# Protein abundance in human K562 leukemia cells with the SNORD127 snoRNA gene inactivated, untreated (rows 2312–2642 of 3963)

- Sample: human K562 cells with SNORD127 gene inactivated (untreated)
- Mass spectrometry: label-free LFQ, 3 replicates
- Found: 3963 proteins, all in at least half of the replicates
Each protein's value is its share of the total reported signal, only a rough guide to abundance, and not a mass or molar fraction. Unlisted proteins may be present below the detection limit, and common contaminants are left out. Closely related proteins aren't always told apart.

rank	gene	description	abundance (ppm)
2312	EMC8	ER membrane protein complex subunit 8	47
2313	LSM14B	Protein LSM14 homolog B	47
2314	DOCK8	Dedicator of cytokinesis protein 8	47
2315	UBE2G1	Ubiquitin-conjugating enzyme E2 G1	47
2316	PRKAB1	5'-AMP-activated protein kinase subunit beta-1	47
2317	NOC4L	Nucleolar complex protein 4 homolog	47
2318	HIGD1A	HIG1 domain family member 1A, mitochondrial	47
2319	GNS	N-acetylglucosamine-6-sulfatase	47
2320	APOBEC3B	DNA dC->dU-editing enzyme APOBEC-3B	47
2321	PGPEP1	Pyroglutamyl-peptidase 1	47
2322	RPS6KA1	Ribosomal protein S6 kinase alpha-1	47
2323	PRCC	Proline-rich protein PRCC	47
2324	ADNP	Activity-dependent neuroprotector homeobox protein	47
2325	ACTR1B	Beta-centractin	47
2326	MRPL13	Large ribosomal subunit protein uL13m	47
2327	RIOK1	Serine/threonine-protein kinase RIO1	47
2328	MRPS11	Small ribosomal subunit protein uS11m	47
2329	ISOC2	Isochorismatase domain-containing protein 2	46
2330	KGD4	Alpha-ketoglutarate dehydrogenase component 4	46
2331	STAMBP	STAM-binding protein	46
2332	MARCHF5	E3 ubiquitin-protein ligase MARCHF5	46
2333	DHX38	Pre-mRNA-splicing factor ATP-dependent RNA helicase PRP16	46
2334	KPNA6/KPNA5	Importin subunit alpha-7	46
2335	P3H1	Prolyl 3-hydroxylase 1	46
2336	PPP1R10	Serine/threonine-protein phosphatase 1 regulatory subunit 10	46
2337	SNX27	Sorting nexin-27	46
2338	OTUD7B	OTU domain-containing protein 7B	46
2339	PRKCI	Protein kinase C iota type	46
2340	PIGS	GPI-anchor transamidase component PIGS	46
2341	LIMA1	LIM domain and actin-binding protein 1	46
2342	KPNA3	Importin subunit alpha-4	46
2343	NLRP2	NACHT, LRR and PYD domains-containing protein 2	46
2344	LRRC40	Leucine-rich repeat-containing protein 40	46
2345	SH3GLB1	Endophilin-B1	46
2346	ABCF3	ATP-binding cassette sub-family F member 3	46
2347	AHCTF1	Protein ELYS	46
2348	DHODH	Dihydroorotate dehydrogenase (quinone), mitochondrial	46
2349	SMG1	Serine/threonine-protein kinase SMG1	46
2350	ATP2B1	Plasma membrane calcium-transporting ATPase 1	46
2351	DYNLL1	Dynein light chain 1, cytoplasmic	46
2352	SLC25A12	Electrogenic aspartate/glutamate antiporter SLC25A12, mitochondrial	46
2353	POLD1	DNA polymerase delta catalytic subunit	46
2354	MRPL1	Large ribosomal subunit protein uL1m	45
2355	LSM14A	Protein LSM14 homolog A	45
2356	CDK9	Cyclin-dependent kinase 9	45
2357	ERI1	3'-5' exoribonuclease 1	45
2358	FOXRED1	FAD-dependent oxidoreductase domain-containing protein 1	45
2359	SLC25A22	Mitochondrial glutamate carrier 1	45
2360	PNPO	Pyridoxine-5'-phosphate oxidase	45
2361	RBM34	RNA-binding protein 34	45
2362	CWC22	Pre-mRNA-splicing factor CWC22 homolog	45
2363	FN3K	Fructosamine-3-kinase	45
2364	RRP7A	Ribosomal RNA-processing protein 7 homolog A	45
2365	LDB1	LIM domain-binding protein 1	45
2366	HSD17B12	Very-long-chain 3-oxoacyl-CoA reductase	45
2367	CALB1	Calbindin	45
2368	MRPL9	Large ribosomal subunit protein bL9m	45
2369	FOXK1	Forkhead box protein K1	45
2370	PDS5B	Sister chromatid cohesion protein PDS5 homolog B	45
2371	ARHGEF1	Rho guanine nucleotide exchange factor 1	45
2372	NFYC	Nuclear transcription factor Y subunit gamma	45
2373	NBEAL2	Neurobeachin-like protein 2	45
2374	TTI1	TELO2-interacting protein 1 homolog	45
2375	RFESD	Rieske domain-containing protein	45
2376	ARMT1	Damage-control phosphatase ARMT1	45
2377	APOOL	MICOS complex subunit MIC27	45
2378	IPO8	Importin-8	45
2379	ZMYND8	Zinc finger MYND-type containing 8	45
2380	WIZ	Protein Wiz	44
2381	TMEM126A	Transmembrane protein 126A	44
2382	ANKMY2	Ankyrin repeat and MYND domain-containing protein 2	44
2383	MRPS35	Small ribosomal subunit protein mS35	44
2384	MRPL16	Large ribosomal subunit protein uL16m	44
2385	PTPN23	Tyrosine-protein phosphatase non-receptor type 23	44
2386	TES	Testin	44
2387	RABL6	Rab-like protein 6	44
2388	STUB1	E3 ubiquitin-protein ligase CHIP	44
2389	ABL1	Tyrosine-protein kinase ABL1	44
2390	CCNT1	Cyclin-T1	44
2391	TM9SF4	Transmembrane 9 superfamily member 4	44
2392	CMIP	C-Maf-inducing protein	44
2393	PTK2B	Protein-tyrosine kinase 2-beta	44
2394	ENDOG	Endonuclease G, mitochondrial	44
2395	EIF2AK2	Interferon-induced, double-stranded RNA-activated protein kinase	44
2396	OGT	UDP-N-acetylglucosamine--peptide N-acetylglucosaminyltransferase 110 kDa subunit	44
2397	QTRT2	Queuine tRNA-ribosyltransferase accessory subunit 2	44
2398	OGA	Protein O-GlcNAcase	44
2399	TRAM1	Translocating chain-associated membrane protein 1	44
2400	LSM4	U6 snRNA-associated Sm-like protein LSm4	44
2401	RB1	Retinoblastoma-associated protein	44
2402	SLC27A4	Long-chain fatty acid transport protein 4	43
2403	XPO4	Exportin-4	43
2404	SMPD4	Sphingomyelin phosphodiesterase 4	43
2405	GSE1	Genetic suppressor element 1	43
2406	RAB35	Ras-related protein Rab-35	43
2407	LAMTOR2	Ragulator complex protein LAMTOR2	43
2408	ZNF512	Zinc finger protein 512	43
2409	YARS2	Tyrosine--tRNA ligase, mitochondrial	43
2410	GMPR	GMP reductase 1	43
2411	TRPV2	Transient receptor potential cation channel subfamily V member 2	43
2412	UHRF1	E3 ubiquitin-protein ligase UHRF1	43
2413	ZNF598	E3 ubiquitin-protein ligase ZNF598	43
2414	NSUN4	5-cytosine rRNA methyltransferase NSUN4	43
2415	UBE2S	Ubiquitin-conjugating enzyme E2 S	43
2416	TMCO1	Calcium load-activated calcium channel	43
2417	ELOVL1	Very long chain fatty acid elongase 1	43
2418	TOP3B	DNA topoisomerase 3-beta-1	43
2419	TAMM41	Phosphatidate cytidylyltransferase, mitochondrial	43
2420	THYN1	Thymocyte nuclear protein 1	43
2421	SQSTM1	Sequestosome-1	43
2422	CCNA2	Cyclin-A2	43
2423	ALKBH5	RNA demethylase ALKBH5	43
2424	TRAF2	TNF receptor-associated factor 2	43
2425	CEP170	Centrosomal protein of 170 kDa	43
2426	CT45A3/CT45A1/CT45A2/…	Cancer/testis antigen family 45 member A3	43
2427	SORT1	Sortilin	43
2428	SLC1A4	Neutral amino acid transporter A	43
2429	IBA57	Iron-sulfur cluster assembly factor IBA57, mitochondrial	43
2430	NIPSNAP2	Protein NipSnap homolog 2	43
2431	RRAS2	Ras-related protein R-Ras2	43
2432	RWDD1	RWD domain-containing protein 1	43
2433	CT55	Cancer/testis antigen 55	43
2434	PTP4A2/PTP4A1	Protein tyrosine phosphatase type IVA 2	43
2435	CUL2	Cullin-2	43
2436	NBN	Nibrin	43
2437	DDX41	Probable ATP-dependent RNA helicase DDX41	42
2438	MRPS14	Small ribosomal subunit protein uS14m	42
2439	PHF2	Lysine-specific demethylase PHF2	42
2440	DCPS	m7GpppX diphosphatase	42
2441	TBC1D10B	TBC1 domain family member 10B	42
2442	LRIF1	Ligand-dependent nuclear receptor-interacting factor 1	42
2443	EXOSC5	Exosome complex component RRP46	42
2444	NCKAP1	Nck-associated protein 1	42
2445	UTP25	U3 small nucleolar RNA-associated protein 25 homolog	42
2446	BCAT2	Branched-chain-amino-acid aminotransferase, mitochondrial	42
2447	URB1	Nucleolar pre-ribosomal-associated protein 1	42
2448	MRPS25	Small ribosomal subunit protein mS25	42
2449	PHIP	PH-interacting protein	42
2450	VIRMA	Protein virilizer homolog	42
2451	ABCB7	Iron-sulfur clusters transporter ABCB7, mitochondrial	42
2452	SUZ12	Polycomb protein SUZ12	42
2453	CASP8	Caspase-8	42
2454	CCDC12	Coiled-coil domain-containing protein 12	42
2455	HSPBP1	Hsp70-binding protein 1	42
2456	ECHDC1	Ethylmalonyl-CoA decarboxylase	42
2457	RPS6KB2	Ribosomal protein S6 kinase beta-2	42
2458	GRPEL1	GrpE protein homolog 1, mitochondrial	42
2459	SLC5A6	Sodium-dependent multivitamin transporter	42
2460	TNIK	TRAF2 and NCK-interacting protein kinase	42
2461	NUDT4	Diphosphoinositol polyphosphate phosphohydrolase 2	41
2462	YY1	Transcriptional repressor protein YY1	41
2463	THOC5	THO complex subunit 5	41
2464	GGA1	ADP-ribosylation factor-binding protein GGA1	41
2465	OSBPL3	Oxysterol-binding protein-related protein 3	41
2466	PKMYT1	Membrane-associated tyrosine- and threonine-specific cdc2-inhibitory kinase	41
2467	ALDH16A1	Aldehyde dehydrogenase family 16 member A1	41
2468	PPP2R5A	Serine/threonine-protein phosphatase 2A 56 kDa regulatory subunit alpha isoform	41
2469	EIPR1	EARP and GARP complex-interacting protein 1	41
2470	CWC27	Spliceosome-associated protein CWC27 homolog	41
2471	ATP13A1	Endoplasmic reticulum transmembrane helix translocase	41
2472	SMARCAD1	SWI/SNF-related matrix-associated actin-dependent regulator of chromatin subfamily A containing DEAD/H box 1	41
2473	POLD3	DNA polymerase delta subunit 3	41
2474	ERAP1	Endoplasmic reticulum aminopeptidase 1	41
2475	SEC23A	Protein transport protein Sec23A	41
2476	PDXDC1	Pyridoxal-dependent decarboxylase domain-containing protein 1	41
2477	SMARCD2	SWI/SNF-related matrix-associated actin-dependent regulator of chromatin subfamily D member 2	41
2478	SNRNP27	U4/U6.U5 small nuclear ribonucleoprotein 27 kDa protein	41
2479	NUCKS1	Nuclear ubiquitous casein and cyclin-dependent kinase substrate 1	41
2480	SLC29A1	Equilibrative nucleoside transporter 1	41
2481	PRC1	Protein regulator of cytokinesis 1	41
2482	PSME2	Proteasome activator complex subunit 2	41
2483	ABCD3	ATP-binding cassette sub-family D member 3	41
2484	TKFC	Triokinase/FMN cyclase	41
2485	NBAS	NBAS subunit of NRZ tethering complex	41
2486	HERC1	Probable E3 ubiquitin-protein ligase HERC1	41
2487	TRMT6	tRNA (adenine(58)-N(1))-methyltransferase non-catalytic subunit TRM6	41
2488	ZW10	Centromere/kinetochore protein zw10 homolog	41
2489	FAM114A2	Protein FAM114A2	41
2490	GTF2H4	General transcription factor IIH subunit 4	40
2491	SCYL1	N-terminal kinase-like protein	40
2492	PSMD10	26S proteasome non-ATPase regulatory subunit 10	40
2493	ERI3	ERI1 exoribonuclease 3	40
2494	ANKRD28	Serine/threonine-protein phosphatase 6 regulatory ankyrin repeat subunit A	40
2495	STXBP5	Syntaxin-binding protein 5	40
2496	EXOC1	Exocyst complex component 1	40
2497	EXOC4	Exocyst complex component 4	40
2498	LRRFIP1	Leucine-rich repeat flightless-interacting protein 1	40
2499	DHPS	Deoxyhypusine synthase	40
2500	PPM1B	Protein phosphatase 1B	40
2501	CTNNBL1	Beta-catenin-like protein 1	40
2502	USP11	Ubiquitin carboxyl-terminal hydrolase	40
2503	NCBP3	Nuclear cap-binding protein subunit 3	40
2504	SMYD5	Protein-lysine N-trimethyltransferase SMYD5	40
2505	MRPL24	Large ribosomal subunit protein uL24m	40
2506	CTPS2	CTP synthase 2	40
2507	RPRD2	Regulation of nuclear pre-mRNA domain-containing protein 2	40
2508	ABCB6	ATP-binding cassette sub-family B member 6	40
2509	ZC3H14	Zinc finger CCCH domain-containing protein 14	40
2510	UQCR10	Cytochrome b-c1 complex subunit 9	40
2511	SAMHD1	Deoxynucleoside triphosphate triphosphohydrolase SAMHD1	40
2512	TMEM209	Transmembrane protein 209	40
2513	PI4KA	Phosphatidylinositol 4-kinase alpha	40
2514	GBE1	1,4-alpha-glucan-branching enzyme	40
2515	RFC1	Replication factor C subunit 1	40
2516	ADD3	Gamma-adducin	40
2517	POLR2E	DNA-directed RNA polymerases I, II, and III subunit RPABC1	40
2518	COPS4	COP9 signalosome complex subunit 4	40
2519	MRPL58	Large ribosomal subunit protein mL62	40
2520	CCDC50	Coiled-coil domain-containing protein 50	40
2521	HMGN5	High mobility group nucleosome-binding domain-containing protein 5	40
2522	VBP1	Prefoldin subunit 3	40
2523	POU2F1	POU domain, class 2, transcription factor 1	40
2524	METTL2B	tRNA N(3)-cytidine methyltransferase METTL2B	40
2525	PML	Protein PML	40
2526	POLR1A	DNA-directed RNA polymerase I subunit RPA1	40
2527	TEX10	Testis-expressed protein 10	40
2528	PPP1R7	Protein phosphatase 1 regulatory subunit 7	39
2529	MTOR	Serine/threonine-protein kinase mTOR	39
2530	TOX4	TOX high mobility group box family member 4	39
2531	BAIAP2	BAR/IMD domain-containing adapter protein 2	39
2532	RUFY1	RUN and FYVE domain-containing protein 1	39
2533	NEMF	Ribosome quality control complex subunit NEMF	39
2534	TIMM21	Mitochondrial import inner membrane translocase subunit Tim21	39
2535	DCTD	Deoxycytidylate deaminase	39
2536	NADK2	NAD kinase 2, mitochondrial	39
2537	CUSTOS	Protein CUSTOS	39
2538	CCDC6	Coiled-coil domain-containing protein 6	39
2539	BCAS2	Pre-mRNA-splicing factor SPF27	39
2540	IRF3	Interferon regulatory factor 3	39
2541	IRF2BP2	Interferon regulatory factor 2-binding protein 2	39
2542	WAC	WW domain-containing adapter protein with coiled-coil	39
2543	CEP43	Centrosomal protein 43	39
2544	NOP53	Ribosome biogenesis protein NOP53	39
2545	PXN	Paxillin	39
2546	OPLAH	5-oxoprolinase	39
2547	RBM7	RNA-binding protein 7	39
2548	RDH13	Retinol dehydrogenase 13	39
2549	EMC2	ER membrane protein complex subunit 2	39
2550	EEF1A2	Elongation factor 1-alpha 2	39
2551	PISD	Phosphatidylserine decarboxylase proenzyme, mitochondrial	39
2552	HDDC2	5'-deoxynucleotidase HDDC2	39
2553	SLAIN2	SLAIN motif-containing protein 2	39
2554	ERAL1	GTPase Era, mitochondrial	39
2555	CLCC1	Chloride channel CLIC-like protein 1	39
2556	CTSH	Pro-cathepsin H	39
2557	SREK1	Splicing regulatory glutamine/lysine-rich protein 1	39
2558	ACAD9	Complex I assembly factor ACAD9, mitochondrial	39
2559	INTS11	Integrator complex subunit 11	39
2560	PTPRC	Receptor-type tyrosine-protein phosphatase C	39
2561	ALDH5A1	Succinate-semialdehyde dehydrogenase, mitochondrial	39
2562	AGO2	Protein argonaute-2	38
2563	MKLN1	Muskelin	38
2564	TRAFD1	TRAF-type zinc finger domain-containing protein 1	38
2565	NIT1	Deaminated glutathione amidase	38
2566	SULT1A1/SULT1A2	Sulfotransferase 1A1	38
2567	TRAPPC3	Trafficking protein particle complex subunit 3	38
2568	RIMOC1	RAB7A-interacting MON1-CCZ1 complex subunit 1	38
2569	BRD8	Bromodomain-containing protein 8	38
2570	TNKS1BP1	182 kDa tankyrase-1-binding protein	38
2571	NR2C2AP	Nuclear receptor 2C2-associated protein	38
2572	CHAF1A	Chromatin assembly factor 1 subunit A	38
2573	PIN4	Peptidyl-prolyl cis-trans isomerase NIMA-interacting 4	38
2574	GUSB	Beta-glucuronidase	38
2575	PPP6R1	Serine/threonine-protein phosphatase 6 regulatory subunit 1	38
2576	ERBIN	Erbin	38
2577	SMC6	Structural maintenance of chromosomes protein 6	38
2578	CHID1	Chitinase domain-containing protein 1	38
2579	HCLS1	Hematopoietic lineage cell-specific protein	38
2580	SNX6	Sorting nexin-6	38
2581	PIGT	GPI-anchor transamidase component PIGT	38
2582	PMM2	Phosphomannomutase 2	38
2583	CDK5RAP3	CDK5 regulatory subunit-associated protein 3	38
2584	ADI1	Acireductone dioxygenase	38
2585	KNOP1	Lysine-rich nucleolar protein 1	38
2586	NAPA	Alpha-soluble NSF attachment protein	38
2587	EIF4E2	Eukaryotic translation initiation factor 4E type 2	38
2588	DIABLO	Diablo IAP-binding mitochondrial protein	38
2589	BCS1L	Mitochondrial chaperone BCS1	38
2590	VMP1	Vacuole membrane protein 1	38
2591	UBXN4	UBX domain-containing protein 4	38
2592	SLK	STE20-like serine/threonine-protein kinase	38
2593	IDI1	Isopentenyl-diphosphate Delta-isomerase 1	38
2594	NDRG3	Protein NDRG3	38
2595	ICAM1	Intercellular adhesion molecule 1	38
2596	ALG1	Chitobiosyldiphosphodolichol beta-mannosyltransferase	38
2597	RSU1	Ras suppressor protein 1	38
2598	METTL13	eEF1A lysine and N-terminal methyltransferase	37
2599	ARIH1	E3 ubiquitin-protein ligase ARIH1	37
2600	ASL	Argininosuccinate lyase	37
2601	WDR55	WD repeat-containing protein 55	37
2602	EDC3	Enhancer of mRNA-decapping protein 3	37
2603	LANCL1	Glutathione S-transferase LANCL1	37
2604	ADAM10	Disintegrin and metalloproteinase domain-containing protein 10	37
2605	POM121C/POM121	Nuclear envelope pore membrane protein POM 121C	37
2606	PCYOX1	Prenylcysteine oxidase 1	37
2607	GMPPA	Mannose-1-phosphate guanylyltransferase regulatory subunit alpha	37
2608	COQ6	Ubiquinone biosynthesis monooxygenase COQ6, mitochondrial	37
2609	MRPS34	Small ribosomal subunit protein mS34	37
2610	QRICH1	Transcriptional regulator QRICH1	37
2611	SP1	Transcription factor Sp1	37
2612	DOCK11	Dedicator of cytokinesis protein 11	37
2613	CELF2	CUGBP Elav-like family member 2	37
2614	SMAD3	Mothers against decapentaplegic homolog 3	37
2615	URB2	Unhealthy ribosome biogenesis protein 2 homolog	37
2616	PDLIM4	PDZ and LIM domain protein 4	37
2617	PEX14	Peroxisomal membrane protein PEX14	37
2618	RABL3	Rab-like protein 3	37
2619	MRPL38	Large ribosomal subunit protein mL38	37
2620	MT-ND5	NADH-ubiquinone oxidoreductase chain 5	37
2621	PNISR	Arginine/serine-rich protein PNISR	37
2622	ARFIP1	Arfaptin-1	37
2623	MRPL4	Large ribosomal subunit protein uL4m	37
2624	CUL5	Cullin-5	37
2625	SDHC	Succinate dehydrogenase cytochrome b560 subunit, mitochondrial	37
2626	SYAP1	Synapse-associated protein 1	37
2627	HINT2	Adenosine 5'-monophosphoramidase HINT2	37
2628	GCAT	2-amino-3-ketobutyrate coenzyme A ligase, mitochondrial	37
2629	OGFR	Opioid growth factor receptor	37
2630	CLASP1	CLIP-associating protein 1	37
2631	YLPM1	YLP motif-containing protein 1	37
2632	DDX51	ATP-dependent RNA helicase DDX51	37
2633	EFL1	Elongation factor-like GTPase 1	37
2634	CSNK1D	Casein kinase I isoform delta	37
2635	SEC24A	Protein transport protein Sec24A	37
2636	SPR	Sepiapterin reductase	37
2637	PRUNE1	Exopolyphosphatase PRUNE1	36
2638	KNTC1	Kinetochore-associated protein 1	36
2639	ENPP3	Ectonucleotide pyrophosphatase/phosphodiesterase family member 3	36
2640	GTF2E2	Transcription initiation factor IIE subunit beta	36
2641	PRIM1	DNA primase small subunit	36
2642	FLAD1	FAD synthase	36